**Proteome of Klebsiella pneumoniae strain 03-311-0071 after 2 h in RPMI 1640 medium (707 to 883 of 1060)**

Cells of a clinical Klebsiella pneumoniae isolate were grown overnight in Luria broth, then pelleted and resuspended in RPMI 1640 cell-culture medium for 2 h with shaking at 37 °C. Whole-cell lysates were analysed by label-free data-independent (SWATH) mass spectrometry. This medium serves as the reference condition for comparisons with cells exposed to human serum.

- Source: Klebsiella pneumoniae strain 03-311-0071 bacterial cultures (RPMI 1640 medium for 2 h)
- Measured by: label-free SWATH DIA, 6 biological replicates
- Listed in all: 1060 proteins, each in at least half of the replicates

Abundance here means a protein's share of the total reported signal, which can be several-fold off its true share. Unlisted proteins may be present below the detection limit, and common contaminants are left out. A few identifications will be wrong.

{"gene_name": "metH", "description": "methionine synthase", "share (ppm)": 130}
{"gene_name": "rsmC", "description": "Ribosomal RNA small subunit methyltransferase C", "share (ppm)": 130}
{"gene_name": "KPK_3627", "description": "formate transporter FocA", "share (ppm)": 120}
{"gene_name": "KPK_3478", "description": "UPF0502 protein KPK_3478", "share (ppm)": 120}
{"gene_name": "KPK_2613", "description": "NADH:flavin oxidoreductase/NADH oxidase", "share (ppm)": 120}
{"gene_name": "KPK_0671", "description": "glutathionylspermidine synthase family protein", "share (ppm)": 120}
{"gene_name": "map_1", "description": "type I methionyl aminopeptidase", "share (ppm)": 120}
{"gene_name": "KPK_1435", "description": "aspartate-semialdehyde dehydrogenase", "share (ppm)": 120}
{"gene_name": "seqA", "description": "replication initiation negative regulator SeqA", "share (ppm)": 120}
{"gene_name": "KPK_4227", "description": "Nucleoid-associated protein KPK_4227", "share (ppm)": 120}
{"gene_name": "rlmB", "description": "23S rRNA (guanosine(2251)-2'-O)-methyltransferase RlmB", "share (ppm)": 120}
{"gene_name": "rluD", "description": "23S rRNA pseudouridine(1911/1915/1917) synthase RluD", "share (ppm)": 120}
{"gene_name": "KPK_3748", "description": "secretion protein HlyD", "share (ppm)": 120}
{"gene_name": "fdhE", "description": "Protein FdhE homolog", "share (ppm)": 120}
{"gene_name": "lexA", "description": "LexA repressor", "share (ppm)": 120}
{"gene_name": "helD", "description": "ATP-dependent helicase", "share (ppm)": 120}
{"gene_name": "mdoD", "description": "Glucans biosynthesis protein D", "share (ppm)": 120}
{"gene_name": "msrA", "description": "Peptide methionine sulfoxide reductase MsrA", "share (ppm)": 120}
{"gene_name": "dat", "description": "diaminobutyrate--2-oxoglutarate transaminase", "share (ppm)": 120}
{"gene_name": "glyQ", "description": "Glycine--tRNA ligase alpha subunit", "share (ppm)": 120}
{"gene_name": "nqrF", "description": "NADH:ubiquinone reductase (Na(+)-transporting) subunit F", "share (ppm)": 110}
{"gene_name": "murG", "description": "UDP-N-acetylglucosamine--N-acetylmuramyl-(pentapeptide) pyrophosphoryl-undecaprenol N-acetylglucosamine transferase", "share (ppm)": 110}
{"gene_name": "hcp", "description": "Hydroxylamine reductase", "share (ppm)": 110}
{"gene_name": "KPK_0808", "description": "Divergent 4Fe-4S mono-cluster domain-containing protein", "share (ppm)": 110}
{"gene_name": "tesB", "description": "acyl-CoA thioesterase II", "share (ppm)": 110}
{"gene_name": "hcr", "description": "NADH oxidoreductase", "share (ppm)": 110}
{"gene_name": "menB", "description": "1,4-dihydroxy-2-naphthoyl-CoA synthase", "share (ppm)": 110}
{"gene_name": "KPK_0229", "description": "insulinase family protein", "share (ppm)": 110}
{"gene_name": "KPK_0239", "description": "iron-containing alcohol dehydrogenase", "share (ppm)": 110}
{"gene_name": "glnQ", "description": "glutamine ABC transporter ATP-binding protein GlnQ", "share (ppm)": 110}
{"gene_name": "moeA", "description": "molybdopterin molybdotransferase MoeA", "share (ppm)": 110}
{"gene_name": "fre", "description": "NAD(P)H-flavin reductase", "share (ppm)": 110}
{"gene_name": "KPK_1679", "description": "methyltransferase domain-containing protein", "share (ppm)": 110}
{"gene_name": "KPK_0521", "description": "BolA family iron metabolism protein IbaG", "share (ppm)": 110}
{"gene_name": "hpcD", "description": "5-carboxymethyl-2-hydroxymuconate Delta-isomerase", "share (ppm)": 110}
{"gene_name": "rbfA", "description": "Ribosome-binding factor A", "share (ppm)": 110}
{"gene_name": "pyrE", "description": "Orotate phosphoribosyltransferase", "share (ppm)": 110}
{"gene_name": "KPK_3511", "description": "iron uptake system protein EfeO", "share (ppm)": 110}
{"gene_name": "panB", "description": "3-methyl-2-oxobutanoate hydroxymethyltransferase", "share (ppm)": 110}
{"gene_name": "glpX", "description": "class II fructose-bisphosphatase", "share (ppm)": 110}
{"gene_name": "KPK_2123", "description": "YciI family protein", "share (ppm)": 110}
{"gene_name": "mtlD", "description": "Mannitol-1-phosphate 5-dehydrogenase", "share (ppm)": 110}
{"gene_name": "KPK_4340", "description": "hydrolase", "share (ppm)": 110}
{"gene_name": "gor", "description": "glutathione-disulfide reductase", "share (ppm)": 110}
{"gene_name": "ndh", "description": "NAD(P)/FAD-dependent oxidoreductase", "share (ppm)": 110}
{"gene_name": "bioD", "description": "ATP-dependent dethiobiotin synthetase BioD", "share (ppm)": 100}
{"gene_name": "KPK_0758", "description": "2-octaprenyl-3-methyl-6-methoxy-1,4-benzoquinol hydroxylase", "share (ppm)": 100}
{"gene_name": "rapA", "description": "RNA polymerase-associated protein RapA", "share (ppm)": 100}
{"gene_name": "KPK_3252", "description": "UPF0229 protein KPK_3252", "share (ppm)": 100}
{"gene_name": "nnrE", "description": "bifunctional ADP-dependent NAD(P)H-hydrate dehydratase/NAD(P)H-hydrate epimerase", "share (ppm)": 100}
{"gene_name": "dut", "description": "Deoxyuridine 5'-triphosphate nucleotidohydrolase", "share (ppm)": 100}
{"gene_name": "KPK_3785", "description": "efflux RND transporter periplasmic adaptor subunit", "share (ppm)": 100}
{"gene_name": "KPK_3709", "description": "formate C-acetyltransferase/glycerol dehydratase family glycyl radical enzyme", "share (ppm)": 100}
{"gene_name": "kdgR", "description": "DNA-binding transcriptional regulator KdgR", "share (ppm)": 100}
{"gene_name": "topA", "description": "type I DNA topoisomerase", "share (ppm)": 100}
{"gene_name": "rlpA", "description": "endolytic peptidoglycan transglycosylase RlpA", "share (ppm)": 99}
{"gene_name": "ftsY", "description": "signal recognition particle-docking protein FtsY", "share (ppm)": 98}
{"gene_name": "rsd", "description": "Rsd/AlgQ family anti-sigma factor", "share (ppm)": 98}
{"gene_name": "KPK_4498", "description": "amidohydrolase", "share (ppm)": 97}
{"gene_name": "purN", "description": "phosphoribosylglycinamide formyltransferase", "share (ppm)": 97}
{"gene_name": "cpdB", "description": "2',3'-cyclic-nucleotide 2'-phosphodiesterase", "share (ppm)": 97}
{"gene_name": "argH", "description": "Argininosuccinate lyase", "share (ppm)": 95}
{"gene_name": "hpt", "description": "hypoxanthine phosphoribosyltransferase", "share (ppm)": 95}
{"gene_name": "slp", "description": "Slp family lipoprotein", "share (ppm)": 95}
{"gene_name": "panC", "description": "Pantothenate synthetase", "share (ppm)": 95}
{"gene_name": "KPK_3565", "description": "glycogen/starch/alpha-glucan phosphorylase", "share (ppm)": 93}
{"gene_name": "murA", "description": "UDP-N-acetylglucosamine 1-carboxyvinyltransferase", "share (ppm)": 93}
{"gene_name": "dppF", "description": "ABC transporter ATP-binding protein", "share (ppm)": 91}
{"gene_name": "pcp", "description": "Pyrrolidone-carboxylate peptidase", "share (ppm)": 91}
{"gene_name": "paaX", "description": "phenylacetic acid degradation operon negative regulatory protein PaaX", "share (ppm)": 91}
{"gene_name": "lpxA", "description": "Acyl-[acyl-carrier-protein]--UDP-N-acetylglucosamine O-acyltransferase", "share (ppm)": 91}
{"gene_name": "rpmE", "description": "Large ribosomal subunit protein bL31", "share (ppm)": 90}
{"gene_name": "thiB", "description": "thiamine ABC transporter substrate binding subunit", "share (ppm)": 89}
{"gene_name": "erpA", "description": "Iron-sulfur cluster insertion protein ErpA", "share (ppm)": 89}
{"gene_name": "proX", "description": "proline/glycine betaine ABC transporter substrate-binding protein ProX", "share (ppm)": 89}
{"gene_name": "msrP", "description": "protein-methionine-sulfoxide reductase catalytic subunit MsrP", "share (ppm)": 88}
{"gene_name": "gph", "description": "phosphoglycolate phosphatase", "share (ppm)": 88}
{"gene_name": "murE", "description": "UDP-N-acetylmuramoyl-L-alanyl-D-glutamate--2,6-diaminopimelate ligase", "share (ppm)": 88}
{"gene_name": "yfcD", "description": "NUDIX hydrolase YfcD", "share (ppm)": 87}
{"gene_name": "dcd", "description": "dCTP deaminase", "share (ppm)": 87}
{"gene_name": "aroC", "description": "Chorismate synthase", "share (ppm)": 87}
{"gene_name": "KPK_0189", "description": "DUF3053 domain-containing protein", "share (ppm)": 86}
{"gene_name": "hslO", "description": "Hsp33 family molecular chaperone HslO", "share (ppm)": 86}
{"gene_name": "KPK_3344", "description": "glutathione-dependent formaldehyde dehydrogenase", "share (ppm)": 85}
{"gene_name": "KPK_0596", "description": "Gfo/Idh/MocA family oxidoreductase", "share (ppm)": 85}
{"gene_name": "deaD", "description": "DEAD/DEAH family ATP-dependent RNA helicase", "share (ppm)": 85}
{"gene_name": "mukB", "description": "Chromosome partition protein MukB", "share (ppm)": 85}
{"gene_name": "oppD", "description": "ABC transporter ATP-binding protein", "share (ppm)": 84}
{"gene_name": "damX", "description": "cell division protein DamX", "share (ppm)": 84}
{"gene_name": "KPK_3615", "description": "UPF0434 protein KPK_3615", "share (ppm)": 84}
{"gene_name": "folC", "description": "bifunctional tetrahydrofolate synthase/dihydrofolate synthase", "share (ppm)": 83}
{"gene_name": "KPK_5136", "description": "DUF4156 domain-containing protein", "share (ppm)": 83}
{"gene_name": "kdsD", "description": "arabinose-5-phosphate isomerase KdsD", "share (ppm)": 83}
{"gene_name": "parC", "description": "DNA topoisomerase IV subunit A", "share (ppm)": 83}
{"gene_name": "otsB", "description": "trehalose-phosphatase", "share (ppm)": 82}
{"gene_name": "KPK_3015", "description": "oxidoreductase", "share (ppm)": 82}
{"gene_name": "thiL", "description": "thiamine-phosphate kinase", "share (ppm)": 81}
{"gene_name": "eda", "description": "bifunctional 4-hydroxy-2-oxoglutarate aldolase/2-dehydro-3-deoxy-phosphogluconate aldolase", "share (ppm)": 81}
{"gene_name": "KPK_2389", "description": "oxidoreductase", "share (ppm)": 81}
{"gene_name": "nfi", "description": "Endonuclease V", "share (ppm)": 81}
{"gene_name": "vdh", "description": "aldehyde dehydrogenase", "share (ppm)": 79}
{"gene_name": "KPK_0386", "description": "transcriptional regulator", "share (ppm)": 79}
{"gene_name": "engB", "description": "Probable GTP-binding protein EngB", "share (ppm)": 79}
{"gene_name": "ppiC_2", "description": "peptidylprolyl isomerase C", "share (ppm)": 78}
{"gene_name": "aroD", "description": "3-dehydroquinate dehydratase", "share (ppm)": 78}
{"gene_name": "sppA", "description": "signal peptide peptidase SppA", "share (ppm)": 77}
{"gene_name": "sufI", "description": "cell division protein FtsP", "share (ppm)": 77}
{"gene_name": "pdxH", "description": "pyridoxamine 5'-phosphate oxidase", "share (ppm)": 77}
{"gene_name": "cpxP", "description": "cell-envelope stress modulator CpxP", "share (ppm)": 77}
{"gene_name": "proP", "description": "proline/glycine betaine transporter ProP", "share (ppm)": 77}
{"gene_name": "araF", "description": "arabinose ABC transporter substrate-binding protein", "share (ppm)": 77}
{"gene_name": "cmoA", "description": "Carboxy-S-adenosyl-L-methionine synthase", "share (ppm)": 77}
{"gene_name": "KPK_4353", "description": "Protein YaiA", "share (ppm)": 76}
{"gene_name": "prfC", "description": "Peptide chain release factor 3", "share (ppm)": 76}
{"gene_name": "rluB", "description": "23S rRNA pseudouridine(2605) synthase RluB", "share (ppm)": 76}
{"gene_name": "hisF", "description": "Imidazole glycerol phosphate synthase subunit HisF", "share (ppm)": 75}
{"gene_name": "iolH", "description": "sugar phosphate isomerase/epimerase", "share (ppm)": 75}
{"gene_name": "KPK_2285", "description": "4-oxalocrotonate tautomerase", "share (ppm)": 74}
{"gene_name": "cstA", "description": "carbon starvation protein CstA", "share (ppm)": 74}
{"gene_name": "KPK_0791", "description": "4-carboxymuconolactone decarboxylase", "share (ppm)": 74}
{"gene_name": "uvrB", "description": "UvrABC system protein B", "share (ppm)": 74}
{"gene_name": "wzzE", "description": "ECA polysaccharide chain length modulation protein", "share (ppm)": 73}
{"gene_name": "KPK_1559", "description": "Elongation factor P-like protein", "share (ppm)": 73}
{"gene_name": "zipA", "description": "Cell division protein ZipA", "share (ppm)": 73}
{"gene_name": "trpA", "description": "Tryptophan synthase alpha chain", "share (ppm)": 72}
{"gene_name": "dnaN", "description": "DNA polymerase III subunit beta", "share (ppm)": 72}
{"gene_name": "mukE", "description": "chromosome partition protein MukE", "share (ppm)": 72}
{"gene_name": "ilvN", "description": "acetolactate synthase 1 small subunit", "share (ppm)": 72}
{"gene_name": "KPK_1610", "description": "iron-sulfur cluster carrier protein ApbC", "share (ppm)": 72}
{"gene_name": "KPK_4762", "description": "protein CreA", "share (ppm)": 72}
{"gene_name": "gmk", "description": "guanylate kinase", "share (ppm)": 72}
{"gene_name": "KPK_1942", "description": "GAF domain-containing protein", "share (ppm)": 71}
{"gene_name": "yhjQ", "description": "cellulose biosynthesis protein BcsQ", "share (ppm)": 71}
{"gene_name": "plsC", "description": "1-acylglycerol-3-phosphate O-acyltransferase", "share (ppm)": 70}
{"gene_name": "rseB", "description": "sigma-E factor regulatory protein RseB", "share (ppm)": 70}
{"gene_name": "rbsK", "description": "ribokinase", "share (ppm)": 70}
{"gene_name": "leuD", "description": "3-isopropylmalate dehydratase small subunit", "share (ppm)": 70}
{"gene_name": "mnmA", "description": "tRNA-specific 2-thiouridylase MnmA", "share (ppm)": 70}
{"gene_name": "artP", "description": "arginine ABC transporter ATP-binding protein ArtP", "share (ppm)": 69}
{"gene_name": "trmJ", "description": "tRNA (cytosine(32)/uridine(32)-2'-O)-methyltransferase TrmJ", "share (ppm)": 69}
{"gene_name": "rnb", "description": "Exoribonuclease 2", "share (ppm)": 69}
{"gene_name": "fnr", "description": "fumarate/nitrate reduction transcriptional regulator Fnr", "share (ppm)": 69}
{"gene_name": "KPK_2080", "description": "Protein YchN", "share (ppm)": 69}
{"gene_name": "ddc", "description": "aspartate aminotransferase family protein", "share (ppm)": 69}
{"gene_name": "KPK_3026", "description": "pyruvate:ferredoxin (flavodoxin) oxidoreductase", "share (ppm)": 69}
{"gene_name": "KPK_1672", "description": "NAD-dependent epimerase", "share (ppm)": 68}
{"gene_name": "KPK_4285", "description": "transcriptional regulator BolA", "share (ppm)": 68}
{"gene_name": "ompX", "description": "outer membrane protein OmpX", "share (ppm)": 68}
{"gene_name": "KPK_3200", "description": "hexitol phosphatase HxpB", "share (ppm)": 68}
{"gene_name": "pxpA", "description": "5-oxoprolinase subunit A", "share (ppm)": 68}
{"gene_name": "gltJ", "description": "amino acid ABC transporter permease", "share (ppm)": 67}
{"gene_name": "KPK_2928", "description": "Re/Si-specific NAD(P)(+) transhydrogenase subunit beta", "share (ppm)": 67}
{"gene_name": "KPK_0615", "description": "glycerone kinase", "share (ppm)": 66}
{"gene_name": "KPK_3470", "description": "23S rRNA accumulation protein YceD", "share (ppm)": 66}
{"gene_name": "dxs", "description": "1-deoxy-D-xylulose-5-phosphate synthase", "share (ppm)": 66}
{"gene_name": "ftsE", "description": "cell division ATP-binding protein FtsE", "share (ppm)": 66}
{"gene_name": "fsa", "description": "Fructose-6-phosphate aldolase", "share (ppm)": 66}
{"gene_name": "yidC", "description": "Membrane protein insertase YidC", "share (ppm)": 66}
{"gene_name": "KPK_2313", "description": "membrane protein", "share (ppm)": 65}
{"gene_name": "nrdR", "description": "Transcriptional repressor NrdR", "share (ppm)": 65}
{"gene_name": "hpaH", "description": "2-oxo-hepta-3-ene-1,7-dioic acid hydratase", "share (ppm)": 65}
{"gene_name": "yhiR", "description": "23S rRNA (adenine(2030)-N(6))-methyltransferase RlmJ", "share (ppm)": 65}
{"gene_name": "sbmC", "description": "DNA gyrase inhibitor", "share (ppm)": 64}
{"gene_name": "nagA", "description": "N-acetylglucosamine-6-phosphate deacetylase", "share (ppm)": 64}
{"gene_name": "ftnA", "description": "non-heme ferritin", "share (ppm)": 64}
{"gene_name": "malM", "description": "maltose operon protein MalM", "share (ppm)": 63}
{"gene_name": "dppD", "description": "dipeptide ABC transporter ATP-binding protein", "share (ppm)": 62}
{"gene_name": "hpcH", "description": "4-hydroxy-2-oxo-heptane-1,7-dioate aldolase", "share (ppm)": 61}
{"gene_name": "hosA", "description": "MarR family transcriptional regulator", "share (ppm)": 61}
{"gene_name": "KPK_0661", "description": "SH3 domain-containing protein", "share (ppm)": 61}
{"gene_name": "hscA", "description": "Chaperone protein HscA", "share (ppm)": 61}
{"gene_name": "KPK_1167", "description": "Nucleotidyltransferase domain-containing protein", "share (ppm)": 60}
{"gene_name": "cspA", "description": "RNA chaperone/antiterminator CspA", "share (ppm)": 60}
{"gene_name": "sopA", "description": "ParA family protein", "share (ppm)": 60}
{"gene_name": "KPK_2520", "description": "SDR family NAD(P)-dependent oxidoreductase", "share (ppm)": 60}
{"gene_name": "lipA", "description": "Lipoyl synthase", "share (ppm)": 59}
{"gene_name": "KPK_4012", "description": "transporter substrate-binding domain-containing protein", "share (ppm)": 59}